## mitochondrial translational release factor 1-like (MTRF1L) in Sus scrofa

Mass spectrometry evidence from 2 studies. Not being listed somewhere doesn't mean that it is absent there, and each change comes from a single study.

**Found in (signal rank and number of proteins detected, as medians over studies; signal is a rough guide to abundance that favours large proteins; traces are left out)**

left atrium; #900 of 5200 (1 study)
right ventricle; #1300 of 5000 (1 study)
left ventricle; #1300 of 5000 (1 study)
right atrium; #1500 of 5200 (1 study)
pancreatic ductal organoids; #5700 of 8300 (1 study)